# Ppp1r9a Neurabin-1, Mus musculus

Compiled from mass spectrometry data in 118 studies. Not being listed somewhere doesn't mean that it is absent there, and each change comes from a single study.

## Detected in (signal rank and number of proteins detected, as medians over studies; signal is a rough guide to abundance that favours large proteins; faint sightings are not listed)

- primary neurons	#240 of 9200 (1 study)
- prefrontal cortex	#680 of 5600 (4 studies, 310 to 990)
- striatum	#640 of 4600 (8 studies, middle half 520 to 800)
- thalamus	#910 of 8800 (1 study)
- cerebral cortex	#1000 of 6300 (7 studies, 490 to 2000)
- brain	#990 of 5800 (26 studies, middle half 740 to 1600)
- medial prefrontal cortex	#690 of 2400 (1 study)
- cultured hippocampal neurons	#990 of 4400 (1 study)
- olfactory bulb	#1100 of 5200 (2 studies, 1100 to 1200)
- midbrain	#1200 of 5100 (1 study)
- motor cortex	#800 of 2100 (1 study)
- hippocampus	#1300 of 4700 (20 studies, middle half 930 to 1600)
- cortex	#1200 of 3400 (2 studies, 950 to 1500)
- hypothalamus	#1700 of 6200 (4 studies, 1600 to 1900)
- cortical neurons	#2000 of 6000 (5 studies, 490 to 2200)
- forebrain	#1800 of 4700 (2 studies, 910 to 2600)
- embryonic cerebral cortex	#2100 of 6200 (2 studies, 610 to 3500)
- cerebellum	#1900 of 4800 (6 studies, 1100 to 3200)
- dentate gyrus	#2000 of 4700 (1 study)
- nucleus accumbens	#2200 of 5400 (1 study)
- hippocampal neurons	#2700 of 7300 (2 studies, 2600 to 2800)
- mixed forebrain culture	#2100 of 3300 (1 study)
- cortico-hippocampal neurons	#2400 of 4000 (1 study)
- testis	#3300 of 7200 (3 studies, 2300 to 4000)
- neocortex	#2900 of 5100 (1 study)
- lung	#3400 of 7000 (7 studies, 1700 to 5700)
- cancer-associated fibroblasts	#3000 of 5500 (1 study)
- microglia	#3100 of 5800 (4 studies, 510 to 4600)
- intestinal crypts	#2800 of 4100 (1 study)
- brain endothelial cells	#4000 of 7200 (1 study)
- heart	#3400 of 4900 (1 study)
- retina	#3700 of 5800 (1 study)
- splenic red pulp macrophages	#4200 of 6400 (1 study)
- spinal cord stem cell cultures	#4700 of 7700 (1 study)
- pancreas	#4800 of 7900 (1 study)
- blood progenitor cells	#5700 of 8300 (1 study)

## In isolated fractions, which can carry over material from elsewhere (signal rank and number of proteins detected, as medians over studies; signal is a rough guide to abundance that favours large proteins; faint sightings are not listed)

- cerebral cortex, synaptoneurosomes	#330 of 8600 (1 study)
- spinal cord, insoluble fraction	#430 of 3800 (1 study)
- brain, synaptoneurosomes	#550 of 4300 (1 study)
- striatum, synaptosomes	#900 of 7800 (1 study)
- cerebral cortex, synaptosomes	#1400 of 8100 (1 study)
- inferior colliculus, synaptosome-enriched P2 fraction	#1300 of 4700 (1 study)
- hippocampus, synaptosomes	#1700 of 8100 (1 study)
- hippocampus, cytosol	#1900 of 7800 (1 study)
- cerebral cortex, cytosol	#2200 of 8200 (1 study)

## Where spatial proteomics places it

- actin-binding proteins	cortical neurons

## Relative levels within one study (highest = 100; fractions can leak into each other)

- brain 100, kidney 22, liver 18
- brain 100, kidney 28, liver 23
- brain 100, lung 18, small intestine 13, large intestine 11, down to stomach 6
- frontal cortex 100, hippocampus 60, olfactory bulb 57, striatum 53, down to cerebellum 24

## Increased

- 4 weeks vs 1 week of age, in brain of C57BL/6J mice: 1.8× (n=9)
- 450 mOsm/l medium vs 350 mOsm/l control, both at 37 °C, in quiescent primary lung fibroblasts from mice, grown to confluence in culture: 1.4× (n=2)
- E15.5 vs E14, in neocortex lysate of CD-1 mice: 1.7× (n=3)

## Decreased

- 4 weeks vs 1 week of age, in kidney of C57BL/6J mice: 1.7× (n=10)
- bleomycin-induced fibrosis at day 28 vs healthy day 0, in lung tissue of mice: 1.7× (n=4)

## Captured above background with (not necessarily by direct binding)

- microcystin-LR beads vs empty beads, double knockout cells, in microcystin-LR bead pull-downs from mouse embryonic fibroblasts: 14× (n=3)
- Homer1 intrabody-TurboID vs control TurboID, in biotinylated proteins captured from hippocampal CA1 pyramidal neurons of mice: 3.6× (n=4)
- R3 peptide pull-down vs A3 control peptide pull-down, in pull-downs with biotinylated peptides from sciatic nerve axoplasm of mice: quantified only in R3 peptide (n=3)

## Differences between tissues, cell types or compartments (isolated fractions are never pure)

- brain capillary fraction vs whole brain lysate, in Mus musculus: 2.8× lower (n=4)
- isolated brain endothelial cells vs full brain tissue, in Mus musculus: 11× lower (n=4)
- cerebellum vs frontal cortex, in Mus musculus: 4.2× lower (n=8)
- kidney vs brain, in Mus musculus: 4.5× lower (n=2)
- kidney vs brain, in Mus musculus: 3.6× lower (n=2)
- liver vs brain, in Mus musculus: 5.6× lower (n=2)
- liver vs brain, in Mus musculus: 4.3× lower (n=2)
- lung vs liver, ZT7, in Mus musculus nuclear extract: 7.2× higher (n=3)

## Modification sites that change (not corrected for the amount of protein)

- S1134 phosphorylation (H3BJD6): high KCl (56 mM, 5 min) vs low KCl (5.6 mM, 5 min), in cultured hippocampal neurons from mouse embryos (DIV21): 3.5× higher (n=4)
- S17 phosphorylation (H3BJD6): high KCl (56 mM, 5 min) vs low KCl (5.6 mM, 5 min), in cultured hippocampal neurons from mouse embryos (DIV21): 1.9× lower (n=4)
- S190 phosphorylation (H3BJD6): pilocarpine-induced status epilepticus vs mock treatment, both 4 h after, diazepam given to both, in hippocampus of adult male C57BL/6N mice: 1.3× higher (n=4)
- S190 phosphorylation (H3BL28): low dose SKF vs vehicle, in striatum of mice: quantified only in vehicle (n=4)
- S192 phosphorylation (H3BJD6): high KCl (56 mM, 5 min) vs low KCl (5.6 mM, 5 min), in cultured hippocampal neurons from mouse embryos (DIV21): 1.4× lower (n=4)
- S192 phosphorylation (H3BJD6): pilocarpine-induced status epilepticus vs mock treatment, both 4 h after, diazepam given to both, in hippocampus of adult male C57BL/6N mice: 1.5× higher (n=4)
- S294 phosphorylation (H3BJD6): pilocarpine-induced status epilepticus vs mock treatment, both 4 h after, diazepam given to both, in hippocampus of adult male C57BL/6N mice: 1.5× higher (n=4)
- S372 phosphorylation (H3BJD6): etoposide (0.5 µM, 4 h) vs untreated, in mouse embryonic stem cells grown in SILAC medium: 1.7× lower (n=2)
- S372 phosphorylation (H3BJD6): pilocarpine-induced status epilepticus vs mock treatment, both 4 h after, diazepam given to both, in hippocampus of adult male C57BL/6N mice: 1.4× higher (n=4)
- S428 phosphorylation (H3BL28): P301S (PS19) tauopathy model vs wild type, in brain (anterior left hemisphere) of mice: 1.6× lower (n=4)
- S841 phosphorylation (H3BJD6): pilocarpine-induced status epilepticus vs mock treatment, both 4 h after, diazepam given to both, in hippocampus of adult male C57BL/6N mice: 1.3× lower (n=4)
- S841 phosphorylation (H3BJD6): pilocarpine-induced status epilepticus vs mock treatment, both 24 h after, diazepam given to both, in hippocampus of adult male C57BL/6N mice: 1.3× lower (n=4)
- S910 phosphorylation (H3BJD6): pilocarpine-induced status epilepticus vs mock treatment, both 4 h after, diazepam given to both, in hippocampus of adult male C57BL/6N mice: 1.3× lower (n=4)
- S916 phosphorylation (H3BJD6): high KCl (56 mM, 5 min) vs low KCl (5.6 mM, 5 min), in cultured hippocampal neurons from mouse embryos (DIV21): 2.4× higher (n=4)
- T371 phosphorylation (H3BJD6): pilocarpine-induced status epilepticus vs mock treatment, both 4 h after, diazepam given to both, in hippocampus of adult male C57BL/6N mice: 1.5× higher (n=4)